**Effect of PKA inhibition on the phosphoproteome of heat-shocked Saccharomyces cerevisiae**

Budding yeast grown in synthetic defined medium were heat shocked with or without a PKA inhibitor, and TiO2-enriched phosphopeptides from whole-cell digests were compared. Protein kinase A is the cAMP-dependent kinase that promotes growth and represses stress responses; heat shock already dampens its signalling, so the inhibitor acts on a partly reduced background.

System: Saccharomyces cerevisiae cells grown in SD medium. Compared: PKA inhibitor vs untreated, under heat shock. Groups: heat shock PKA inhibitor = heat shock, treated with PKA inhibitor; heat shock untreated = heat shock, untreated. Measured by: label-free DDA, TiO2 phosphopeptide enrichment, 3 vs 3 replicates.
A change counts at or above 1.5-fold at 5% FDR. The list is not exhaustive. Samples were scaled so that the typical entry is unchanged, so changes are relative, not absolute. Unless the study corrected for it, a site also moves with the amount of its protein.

Of 3418 phosphorylation sites compared, 21 were higher and 17 lower in “heat shock PKA inhibitor” than in “heat shock untreated”.

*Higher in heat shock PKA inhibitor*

| gene name | site | accession | description | fold change | replicates agreeing |
| --- | --- | --- | --- | --- | --- |
| PDR5 | S849 | P33302 | Pleiotropic ABC efflux transporter of multiple drugs | 15-fold | 3/3 |
| PDR5 | S850 | P33302 | Pleiotropic ABC efflux transporter of multiple drugs | 15-fold | 3/3 |
| SPG4 | S60 | Q04438 | Stationary phase protein 4 | 13-fold | 3/3 |
| MTC5 | T929 | Q03897 | Maintenance of telomere capping protein 5 | 9.6-fold | 2/2 |
| PDR5 | S475 | P33302 | Pleiotropic ABC efflux transporter of multiple drugs | 7.8-fold | 3/3 |
| TSL1 | S135 | P38427 | Trehalose synthase complex regulatory subunit TSL1 | 6.6-fold | 3/3 |
| HBT1 | S959 | Q07653 | Protein HBT1 | 6.6-fold | 3/3 |
| UGX2 | S210 | P32772 | Protein UGX2 | 5.7-fold | 3/3 |
| HBT1 | S303 | Q07653 | Protein HBT1 | 5.6-fold | 3/3 |
| HBT1 | S962 | Q07653 | Protein HBT1 | 5.6-fold | 3/3 |
| IGD1 | S14 | P43598 | Inhibitor of glycogen debranching 1 | 5.3-fold | 3/3 |
| ALD3 | S359 | P54114 | Aldehyde dehydrogenase [NAD(P)+] 2 | 5.1-fold | 3/3 |
| HBT1 | S301 | Q07653 | Protein HBT1 | 4.7-fold | 3/3 |
| YNL234W | S96 | P53857 | Uncharacterized globin-like protein YNL234W | 4.4-fold | 3/3 |
| NCE102 | T162 | Q12207 | Non-classical export protein 2 | 4.3-fold | 3/3 |
| YJL163C | S61 and/or S64 | P46996 | Uncharacterized membrane protein YJL163C | 3.9-fold | 3/3 |
| IGD1 | S83 | P43598 | Inhibitor of glycogen debranching 1 | 3.8-fold | 3/3 |
| TSL1 | S77 | P38427 | Trehalose synthase complex regulatory subunit TSL1 | 3.8-fold | 3/3 |
| PIK1 | S605 | P39104 | Phosphatidylinositol 4-kinase PIK1 | 3.6-fold | 3/3 |
| RTN2 | S278 | Q12443 | Reticulon-like protein 2 | 3.5-fold | 3/3 |
| DCS2 | T64 | Q12123 | Inactive diphosphatase DCS2 | 2.6-fold | 3/3 |

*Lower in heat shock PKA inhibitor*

| gene | residue | accession | protein | fold change | replicates agreeing |
| --- | --- | --- | --- | --- | --- |
| YLR257W | S197 | Q06146 | Uncharacterized protein YLR257W | 16-fold | 3/3 |
| MSN4 | S558 | P33749 | Zinc finger protein MSN4 | 10-fold | 3/3 |
| JIP4 | S510 | Q03361 | Uncharacterized protein JIP4 | 8.5-fold | 3/3 |
| FUI1 | S56 | P38196 | Uridine permease | 6.3-fold | 2/2 |
| UBA2 | S284 and/or T288 | P52488 | Ubiquitin-activating enzyme E1-like | 5.5-fold | 2/2 |
| RGT1 | S410 | P32862 | Glucose transport transcription regulator RGT1 | 5.2-fold | 2/2 |
| TYE7 | T233 and/or T237 | P33122 | Transcription factor TYE7 | 4.9-fold | 3/3 |
| BCY1 | S83 | P07278 | cAMP-dependent protein kinase regulatory subunit | 4.9-fold | 3/3 |
| HOG1 | T174 | P32485 | Mitogen-activated protein kinase HOG1 | 4.7-fold | 3/3 |
| GNP1 | S29 | P48813 | High-affinity glutamine permease | 4.5-fold | 3/3 |
| BAP2 | S24 | P38084 | Leu/Val/Ile amino-acid permease | 4.2-fold | 3/3 |
| GNP1 | S124 | P48813 | High-affinity glutamine permease | 4.2-fold | 3/3 |
| SES1 | S74 | P07284 | Serine--tRNA ligase, cytoplasmic | 4.1-fold | 3/3 |
| GNP1 | T127 | P48813 | High-affinity glutamine permease | 3.8-fold | 3/3 |
| BDF1 | S270 | P35817 | Bromodomain-containing factor 1 | 3.2-fold | 3/3 |
| TOS7 | S232 | Q08157 | Uncharacterized membrane protein TOS7 | 2.9-fold | 3/3 |
| YEF3 | T972 | P16521 | Elongation factor 3A | 2.8-fold | 3/3 |

Several sites on the multidrug efflux pump PDR5 rise strongly; PDR5 is induced by xenobiotics, so this may reflect the inhibitor compound itself as well as loss of PKA activity. Sites that fall include RGT1 S410, MSN4 S558 and S83 of BCY1, the PKA regulatory subunit.